**Rattus norvegicus Cep43 – Centrosomal protein 43**

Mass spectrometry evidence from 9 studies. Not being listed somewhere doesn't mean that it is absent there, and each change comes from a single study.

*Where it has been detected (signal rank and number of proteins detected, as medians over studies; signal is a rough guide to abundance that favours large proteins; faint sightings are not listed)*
skeletal muscle: no. 730 of 1700 (1 study)
heart primordium: no. 2800 of 7200 (1 study)
testis: no. 2600 of 5600 (1 study)
thymus: no. 2600 of 3800 (1 study)
cultured neuronal cells: no. 3500 of 6300 (1 study)
primitive heart tube: no. 3700 of 7100 (1 study)
kidney: no. 3500 of 5100 (1 study)
neurointermediate lobe of pituitary: no. 4400 of 6800 (1 study)

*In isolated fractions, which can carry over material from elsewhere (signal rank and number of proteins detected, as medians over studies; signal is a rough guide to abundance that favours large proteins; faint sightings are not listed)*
spermatids, manchette: no. 480 of 1700 (1 study)

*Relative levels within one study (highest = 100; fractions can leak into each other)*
skeletal muscle 100, testis 8

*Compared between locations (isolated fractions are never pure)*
nucleus vs total lysate [Rattus norvegicus INS-1E cells]: 6.9× higher (n=3)

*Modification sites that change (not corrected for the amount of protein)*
S213 and/or S216 phosphorylation (Q4V7C1): DNP vs untreated [differentiated rat L6 myotubes]: 10× higher (n=4)
S326 phosphorylation (Q4V7C1): thapsigargin vs untreated [differentiated rat L6 myotubes]: quantified only in thapsigargin (n=4)